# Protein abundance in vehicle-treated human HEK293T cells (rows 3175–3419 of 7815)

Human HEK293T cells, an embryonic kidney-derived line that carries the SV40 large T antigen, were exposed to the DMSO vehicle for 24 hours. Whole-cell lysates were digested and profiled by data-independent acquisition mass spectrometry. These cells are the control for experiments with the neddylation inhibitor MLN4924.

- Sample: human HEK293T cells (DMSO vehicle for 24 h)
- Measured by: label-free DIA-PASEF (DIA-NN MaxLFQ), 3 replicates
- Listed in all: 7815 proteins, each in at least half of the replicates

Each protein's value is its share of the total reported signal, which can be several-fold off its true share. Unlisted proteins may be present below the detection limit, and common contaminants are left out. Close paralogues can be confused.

- RPS6KB2, Ribosomal protein S6 kinase beta-2 [Q9UBS0]  52 ppm
- RRP7A, Ribosomal RNA-processing protein 7 homolog A [Q9Y3A4]  52 ppm
- MTR, Methionine synthase [Q99707]  52 ppm
- MAVS, Mitochondrial antiviral-signaling protein [Q7Z434]  52 ppm
- STX5, Syntaxin-5 [Q13190]  52 ppm
- ARID1A, AT-rich interactive domain-containing protein 1A [O14497]  52 ppm
- GATB, Glutamyl-tRNA(Gln) amidotransferase subunit B, mitochondrial [O75879]  52 ppm
- GABARAPL2, Gamma-aminobutyric acid receptor-associated protein-like 2 [P60520]  52 ppm
- ERBIN, Erbin [Q96RT1]  52 ppm
- COG5, Conserved oligomeric Golgi complex subunit 5 [Q9UP83]  52 ppm
- AFF4, AF4/FMR2 family member 4 [Q9UHB7]  52 ppm
- LIN7C, Protein lin-7 homolog C [Q9NUP9]  52 ppm
- NDUFS4, NADH dehydrogenase [ubiquinone] iron-sulfur protein 4, mitochondrial [O43181]  52 ppm
- KIF23, Kinesin-like protein KIF23 [Q02241]  52 ppm
- H1-0, Histone H1.0 [P07305]  51 ppm
- TIMM21, Mitochondrial import inner membrane translocase subunit Tim21 [Q9BVV7]  51 ppm
- F8A1, 40-kDa huntingtin-associated protein [P23610]  51 ppm
- TMEM14C, Transmembrane protein 14C [Q9P0S9]  51 ppm
- ZNG1B, Zinc-regulated GTPase metalloprotein activator 1B [Q8IUF1]  51 ppm
- PAXX, Protein PAXX [Q9BUH6]  51 ppm
- AGO2, Protein argonaute-2 [Q9UKV8]  51 ppm
- NDUFAF5, Arginine-hydroxylase NDUFAF5, mitochondrial [Q5TEU4]  51 ppm
- PNPO, Pyridoxine-5'-phosphate oxidase [Q9NVS9]  51 ppm
- MRPS10, Small ribosomal subunit protein uS10m [P82664]  51 ppm
- KLHL13, Kelch-like protein 13 [Q9P2N7]  51 ppm
- CAMSAP3, Calmodulin-regulated spectrin-associated protein 3 [Q9P1Y5]  51 ppm
- TXNRD1, Thioredoxin reductase 1, cytoplasmic [Q16881]  51 ppm
- KNTC1, Kinetochore-associated protein 1 [P50748]  51 ppm
- CASC3, Protein CASC3 [O15234]  51 ppm
- ITGA2, Integrin alpha-2 [P17301]  51 ppm
- QSER1, Glutamine and serine-rich protein 1 [Q2KHR3]  51 ppm
- TLK2, Serine/threonine-protein kinase tousled-like 2 [Q86UE8]  51 ppm
- GPRASP2, G-protein coupled receptor-associated sorting protein 2 [Q96D09]  51 ppm
- DIAPH2, Protein diaphanous homolog 2 [O60879]  51 ppm
- GPAT4, Glycerol-3-phosphate acyltransferase 4 [Q86UL3]  51 ppm
- MT-ND4, NADH-ubiquinone oxidoreductase chain 4 [P03905]  51 ppm
- ZNF22, Zinc finger protein 22 [P17026]  51 ppm
- CCDC25, Coiled-coil domain-containing protein 25 [Q86WR0]  51 ppm
- CTSA, Lysosomal protective protein [P10619]  51 ppm
- AUP1, Lipid droplet-regulating VLDL assembly factor AUP1 [Q9Y679]  51 ppm
- LANCL2, LanC-like protein 2 [Q9NS86]  51 ppm
- MAP7D3, MAP7 domain-containing protein 3 [Q8IWC1]  51 ppm
- TMEM165, Putative divalent cation/proton antiporter TMEM165 [Q9HC07]  51 ppm
- TAOK2, Serine/threonine-protein kinase TAO2 [Q9UL54]  51 ppm
- SARNP, SAP domain-containing ribonucleoprotein [P82979]  51 ppm
- LSG1, Large subunit GTPase 1 homolog [Q9H089]  51 ppm
- ATAD2B, ATPase family AAA domain-containing protein 2B [Q9ULI0]  51 ppm
- CAPZA2, F-actin-capping protein subunit alpha-2 [P47755]  51 ppm
- SEPTIN6, Septin-6 [Q14141]  51 ppm
- ABHD12, Lysophosphatidylserine lipase ABHD12 [Q8N2K0]  51 ppm
- STMN1, Stathmin [P16949]  51 ppm
- HAUS6, HAUS augmin-like complex subunit 6 [Q7Z4H7]  51 ppm
- RPTOR, Regulatory-associated protein of mTOR [Q8N122]  51 ppm
- APIP, Methylthioribulose-1-phosphate dehydratase [Q96GX9]  50 ppm
- VTI1B, Vesicle transport through interaction with t-SNAREs homolog 1B [Q9UEU0]  50 ppm
- FAM3C, Protein FAM3C [Q92520]  50 ppm
- TBC1D23, TBC1 domain family member 23 [Q9NUY8]  50 ppm
- FOCAD, Focadhesin [Q5VW36]  50 ppm
- KEAP1, Kelch-like ECH-associated protein 1 [Q14145]  50 ppm
- VASP, Vasodilator-stimulated phosphoprotein [P50552]  50 ppm
- TRIP6, Thyroid receptor-interacting protein 6 [Q15654]  50 ppm
- LTV1, Protein LTV1 homolog [Q96GA3]  50 ppm
- SPG21, Maspardin [Q9NZD8]  50 ppm
- RCOR1, REST corepressor 1 [Q9UKL0]  50 ppm
- CHEK2, Serine/threonine-protein kinase Chk2 [O96017]  50 ppm
- STXBP2, Syntaxin-binding protein 2 [Q15833]  50 ppm
- AGPAT2, 1-acyl-sn-glycerol-3-phosphate acyltransferase beta [O15120]  50 ppm
- ZCCHC9, Zinc finger CCHC domain-containing protein 9 [Q8N567]  50 ppm
- CASP6, Caspase-6 [P55212]  50 ppm
- MAP1S, Microtubule-associated protein 1S [Q66K74]  50 ppm
- PIN4, Peptidyl-prolyl cis-trans isomerase NIMA-interacting 4 [Q9Y237]  50 ppm
- DST, Dystonin [Q03001]  50 ppm
- PHF14, PHD finger protein 14 [O94880]  50 ppm
- SLC5A6, Sodium-dependent multivitamin transporter [Q9Y289]  50 ppm
- OCRL, Inositol polyphosphate 5-phosphatase OCRL [Q01968]  50 ppm
- POLR3B, DNA-directed RNA polymerase III subunit RPC2 [Q9NW08]  50 ppm
- FBXL18, F-box/LRR-repeat protein 18 [Q96ME1]  50 ppm
- DOCK11, Dedicator of cytokinesis protein 11 [Q5JSL3]  50 ppm
- VTI1A, Vesicle transport through interaction with t-SNAREs homolog 1A [Q96AJ9]  50 ppm
- WDR76, WD repeat-containing protein 76 [Q9H967]  50 ppm
- ASAH1, Acid ceramidase [Q13510]  50 ppm
- GATAD2B, Transcriptional repressor p66-beta [Q8WXI9]  50 ppm
- DPYSL3, Dihydropyrimidinase-related protein 3 [Q14195]  50 ppm
- ALDH4A1, Delta-1-pyrroline-5-carboxylate dehydrogenase, mitochondrial [P30038]  50 ppm
- PTPRG, Receptor-type tyrosine-protein phosphatase gamma [P23470]  50 ppm
- ATG9A, Autophagy-related protein 9A [Q7Z3C6]  49 ppm
- KDELR1, ER lumen protein-retaining receptor 1 [P24390]  49 ppm
- ANKRD50, Ankyrin repeat domain-containing protein 50 [Q9ULJ7]  49 ppm
- MBOAT7, Membrane-bound acylglycerophosphatidylinositol O-acyltransferase MBOAT7 [Q96N66]  49 ppm
- SETD1A, Histone-lysine N-methyltransferase SETD1A [O15047]  49 ppm
- MLST8, Target of rapamycin complex subunit LST8 [Q9BVC4]  49 ppm
- PARG, Poly(ADP-ribose) glycohydrolase [Q86W56]  49 ppm
- LRCH2, Leucine-rich repeat and calponin homology domain-containing protein 2 [Q5VUJ6]  49 ppm
- TRAPPC8, Trafficking protein particle complex subunit 8 [Q9Y2L5]  49 ppm
- COMMD9, COMM domain-containing protein 9 [Q9P000]  49 ppm
- PVR, Poliovirus receptor [P15151]  49 ppm
- ANKRD13A, Ankyrin repeat domain-containing protein 13A [Q8IZ07]  49 ppm
- SH3PXD2B, SH3 and PX domain-containing protein 2B [A1X283]  49 ppm
- ASCC1, Activating signal cointegrator 1 complex subunit 1 [Q8N9N2]  49 ppm
- AUH, Methylglutaconyl-CoA hydratase, mitochondrial [Q13825]  49 ppm
- SETD7, Histone-lysine N-methyltransferase SETD7 [Q8WTS6]  49 ppm
- XRN1, 5'-3' exoribonuclease 1 [Q8IZH2]  49 ppm
- LSM14A, Protein LSM14 homolog A [Q8ND56]  49 ppm
- SMG8, Nonsense-mediated mRNA decay factor SMG8 [Q8ND04]  49 ppm
- MSMO1, Methylsterol monooxygenase 1 [Q15800]  49 ppm
- HAUS7, HAUS augmin-like complex subunit 7 [Q99871]  49 ppm
- RAP2B, Ras-related protein Rap-2b [P61225]  49 ppm
- DYNLT3, Dynein light chain Tctex-type 3 [P51808]  49 ppm
- DICER1, Endoribonuclease Dicer [Q9UPY3]  49 ppm
- BANF1, Barrier-to-autointegration factor [O75531]  49 ppm
- XPO6, Exportin-6 [Q96QU8]  49 ppm
- HIRA, Protein HIRA [P54198]  49 ppm
- RELCH, RAB11-binding protein RELCH [Q9P260]  49 ppm
- FAM8A1, Protein FAM8A1 [Q9UBU6]  49 ppm
- ATP6AP2, Renin receptor [O75787]  49 ppm
- NUFIP2, FMR1-interacting protein NUFIP2 [Q7Z417]  49 ppm
- MED17, Mediator of RNA polymerase II transcription subunit 17 [Q9NVC6]  49 ppm
- SCRN1, Secernin-1 [Q12765]  49 ppm
- SLC30A9, Proton-coupled zinc antiporter SLC30A9, mitochondrial [Q6PML9]  48 ppm
- MRPL41, Large ribosomal subunit protein mL41 [Q8IXM3]  48 ppm
- CHMP1A, Charged multivesicular body protein 1a [Q9HD42]  48 ppm
- TMED4, Transmembrane emp24 domain-containing protein 4 [Q7Z7H5]  48 ppm
- ERCC6L, DNA excision repair protein ERCC-6-like [Q2NKX8]  48 ppm
- SIL1, Nucleotide exchange factor SIL1 [Q9H173]  48 ppm
- UXT, Protein UXT [Q9UBK9]  48 ppm
- MAD2L1BP, MAD2L1-binding protein [Q15013]  48 ppm
- PIK3C3, Phosphatidylinositol 3-kinase catalytic subunit type 3 [Q8NEB9]  48 ppm
- MT-ND5, NADH-ubiquinone oxidoreductase chain 5 [P03915]  48 ppm
- DECR2, Peroxisomal 2,4-dienoyl-CoA reductase [(3E)-enoyl-CoA-producing] [Q9NUI1]  48 ppm
- ALKBH4, Alpha-ketoglutarate-dependent dioxygenase alkB homolog 4 [Q9NXW9]  48 ppm
- SURF1, Surfeit locus protein 1 [Q15526]  48 ppm
- NADSYN1, Glutamine-dependent NAD(+) synthetase [Q6IA69]  48 ppm
- NELFE, Negative elongation factor E [P18615]  48 ppm
- PPP6R1, Serine/threonine-protein phosphatase 6 regulatory subunit 1 [Q9UPN7]  48 ppm
- SOAT1, Sterol O-acyltransferase 1 [P35610]  48 ppm
- CRYZL1, Quinone oxidoreductase-like protein 1 [O95825]  48 ppm
- STX6, Syntaxin-6 [O43752]  48 ppm
- NME4, Nucleoside diphosphate kinase, mitochondrial [O00746]  48 ppm
- THUMPD1, THUMP domain-containing protein 1 [Q9NXG2]  48 ppm
- MED4, Mediator of RNA polymerase II transcription subunit 4 [Q9NPJ6]  48 ppm
- XYLB, Xylulose kinase [O75191]  48 ppm
- SMPDL3B, Acid sphingomyelinase-like phosphodiesterase 3b [Q92485]  48 ppm
- MAP2K7, Dual specificity mitogen-activated protein kinase kinase 7 [O14733]  48 ppm
- PATZ1, POZ-, AT hook-, and zinc finger-containing protein 1 [Q9HBE1]  48 ppm
- PAK1, Serine/threonine-protein kinase PAK 1 [Q13153]  48 ppm
- CORO7, Coronin-7 [P57737]  48 ppm
- AMDHD2, N-acetylglucosamine-6-phosphate deacetylase [Q9Y303]  48 ppm
- RSL24D1, Probable ribosome biogenesis protein RLP24 [Q9UHA3]  48 ppm
- RIPK2, Receptor-interacting serine/threonine-protein kinase 2 [O43353]  48 ppm
- PI4KB, Phosphatidylinositol 4-kinase beta [Q9UBF8]  48 ppm
- CHP1, Calcineurin B homologous protein 1 [Q99653]  48 ppm
- PLCB3, 1-phosphatidylinositol 4,5-bisphosphate phosphodiesterase beta-3 [Q01970]  48 ppm
- NCAPH2, Condensin-2 complex subunit H2 [Q6IBW4]  48 ppm
- EIF4ENIF1, Eukaryotic translation initiation factor 4E transporter [Q9NRA8]  48 ppm
- YKT6, Synaptobrevin homolog YKT6 [O15498]  48 ppm
- RIPK1, Receptor-interacting serine/threonine-protein kinase 1 [Q13546]  48 ppm
- PHIP, PH-interacting protein [Q8WWQ0]  48 ppm
- UBE3A, Ubiquitin-protein ligase E3A [Q05086]  48 ppm
- CLIP1, CAP-Gly domain-containing linker protein 1 [P30622]  48 ppm
- WNK1, Serine/threonine-protein kinase WNK1 [Q9H4A3]  48 ppm
- SYNJ2BP, Synaptojanin-2-binding protein [P57105]  47 ppm
- NEMF, Ribosome quality control complex subunit NEMF [O60524]  47 ppm
- WDCP, WD repeat and coiled-coil-containing protein [Q9H6R7]  47 ppm
- MRPL53, Large ribosomal subunit protein mL53 [Q96EL3]  47 ppm
- WASHC4, WASH complex subunit 4 [Q2M389]  47 ppm
- FNDC3A, Fibronectin type-III domain-containing protein 3A [Q9Y2H6]  47 ppm
- MAP3K20, Mitogen-activated protein kinase kinase kinase 20 [Q9NYL2]  47 ppm
- ASB6, Ankyrin repeat and SOCS box protein 6 [Q9NWX5]  47 ppm
- DHPS, Deoxyhypusine synthase [P49366]  47 ppm
- PHKB, Phosphorylase b kinase regulatory subunit beta [Q93100]  47 ppm
- GTF2H2, General transcription factor IIH subunit 2 [Q13888]  47 ppm
- PSMD5, 26S proteasome non-ATPase regulatory subunit 5 [Q16401]  47 ppm
- DTNA, Dystrobrevin alpha [Q9Y4J8]  47 ppm
- SLC6A15, Sodium-dependent neutral amino acid transporter B(0)AT2 [Q9H2J7]  47 ppm
- WAPL, Wings apart-like protein homolog [Q7Z5K2]  47 ppm
- CHMP7, Charged multivesicular body protein 7 [Q8WUX9]  47 ppm
- CUL4A, Cullin-4A [Q13619]  47 ppm
- INTS7, Integrator complex subunit 7 [Q9NVH2]  47 ppm
- METTL3, N(6)-adenosine-methyltransferase catalytic subunit METTL3 [Q86U44]  47 ppm
- UQCRQ, Cytochrome b-c1 complex subunit 8 [O14949]  47 ppm
- CAP2, Adenylyl cyclase-associated protein 2 [P40123]  47 ppm
- RAVER2, Ribonucleoprotein PTB-binding 2 [Q9HCJ3]  47 ppm
- RMC1, Regulator of MON1-CCZ1 complex [Q96DM3]  47 ppm
- COG2, Conserved oligomeric Golgi complex subunit 2 [Q14746]  47 ppm
- NRBP1, Nuclear receptor-binding protein [Q9UHY1]  47 ppm
- TEAD1, Transcriptional enhancer factor TEF-1 [P28347]  47 ppm
- MFF, Mitochondrial fission factor [Q9GZY8]  47 ppm
- RABL3, Rab-like protein 3 [Q5HYI8]  47 ppm
- FARS2, Phenylalanine--tRNA ligase, mitochondrial [O95363]  47 ppm
- SEC24A, Protein transport protein Sec24A [O95486]  47 ppm
- PNPLA6, Patatin-like phospholipase domain-containing protein 6 [Q8IY17]  47 ppm
- HRAS, GTPase HRas [P01112]  47 ppm
- MPZL1, Myelin protein zero-like protein 1 [O95297]  47 ppm
- ARMC8, Armadillo repeat-containing protein 8 [Q8IUR7]  47 ppm
- INTS5, Integrator complex subunit 5 [Q6P9B9]  47 ppm
- FPGS, Folylpolyglutamate synthase, mitochondrial [Q05932]  47 ppm
- VPS13C, Intermembrane lipid transfer protein VPS13C [Q709C8]  47 ppm
- RNF14, E3 ubiquitin-protein ligase RNF14 [Q9UBS8]  47 ppm
- IVNS1ABP, Influenza virus NS1A-binding protein [Q9Y6Y0]  47 ppm
- TAF4, Transcription initiation factor TFIID subunit 4 [O00268]  47 ppm
- DNMT3A, DNA (cytosine-5)-methyltransferase 3A [Q9Y6K1]  46 ppm
- DENND6A, Protein DENND6A [Q8IWF6]  46 ppm
- GEMIN6, Gem-associated protein 6 [Q8WXD5]  46 ppm
- CWC27, Spliceosome-associated protein CWC27 homolog [Q6UX04]  46 ppm
- SH3GLB2, Endophilin-B2 [Q9NR46]  46 ppm
- PRR14, Proline-rich protein 14 [Q9BWN1]  46 ppm
- GRPEL2, GrpE protein homolog 2, mitochondrial [Q8TAA5]  46 ppm
- PALLD, Palladin [Q8WX93]  46 ppm
- XXYLT1, Xyloside xylosyltransferase 1 [Q8NBI6]  46 ppm
- TRIM4, E3 ubiquitin-protein ligase TRIM4 [Q9C037]  46 ppm
- RABEPK, Rab9 effector protein with kelch motifs [Q7Z6M1]  46 ppm
- PROCR, Endothelial protein C receptor [Q9UNN8]  46 ppm
- NAF1, H/ACA ribonucleoprotein complex non-core subunit NAF1 [Q96HR8]  46 ppm
- RPUSD3, Mitochondrial mRNA pseudouridine synthase RPUSD3 [Q6P087]  46 ppm
- ACTA2, Actin, aortic smooth muscle [P62736]  46 ppm
- TSPYL1, Testis-specific Y-encoded-like protein 1 [Q9H0U9]  46 ppm
- ARRDC1, Arrestin domain-containing protein 1 [Q8N5I2]  46 ppm
- ANKRD28, Serine/threonine-protein phosphatase 6 regulatory ankyrin repeat subunit A [O15084]  46 ppm
- NHEJ1, Non-homologous end-joining factor 1 [Q9H9Q4]  46 ppm
- SEC16A, Protein transport protein Sec16A [O15027]  46 ppm
- MIS12, Protein MIS12 homolog [Q9H081]  46 ppm
- CNOT9, CCR4-NOT transcription complex subunit 9 [Q92600]  46 ppm
- RANBP10, Ran-binding protein 10 [Q6VN20]  46 ppm
- FIBP, Acidic fibroblast growth factor intracellular-binding protein [O43427]  46 ppm
- HDAC6, Protein deacetylase HDAC6 [Q9UBN7]  46 ppm
- STK11IP, Serine/threonine-protein kinase 11-interacting protein [Q8N1F8]  46 ppm
- TBK1, Serine/threonine-protein kinase TBK1 [Q9UHD2]  46 ppm
- OSTF1, Osteoclast-stimulating factor 1 [Q92882]  46 ppm
- NEK7, Serine/threonine-protein kinase Nek7 [Q8TDX7]  46 ppm
- MAGEB2, Melanoma-associated antigen B2 [O15479]  46 ppm
- NFATC1, Nuclear factor of activated T-cells, cytoplasmic 1 [O95644]  46 ppm
- DVL2, Segment polarity protein dishevelled homolog DVL-2 [O14641]  46 ppm
- NEDD4L, E3 ubiquitin-protein ligase NEDD4-like [Q96PU5]  46 ppm
- BPGM, Bisphosphoglycerate mutase [P07738]  45 ppm
- MPP2, MAGUK p55 subfamily member 2 [Q14168]  45 ppm
- EMC9, ER membrane protein complex subunit 9 [Q9Y3B6]  45 ppm
- HMMR, Hyaluronan mediated motility receptor [O75330]  45 ppm
- TASOR, Protein TASOR [Q9UK61]  45 ppm
- PRKCD, Protein kinase C delta type [Q05655]  45 ppm
- DYNC2I2, Cytoplasmic dynein 2 intermediate chain 2 [Q96EX3]  45 ppm
- SMARCD1, SWI/SNF-related matrix-associated actin-dependent regulator of chromatin subfamily D member 1 [Q96GM5]  45 ppm
- TOPBP1, DNA topoisomerase 2-binding protein 1 [Q92547]  45 ppm
- PRC1, Protein regulator of cytokinesis 1 [O43663]  45 ppm
- MED24, Mediator of RNA polymerase II transcription subunit 24 [O75448]  45 ppm
- GCA, Grancalcin [P28676]  45 ppm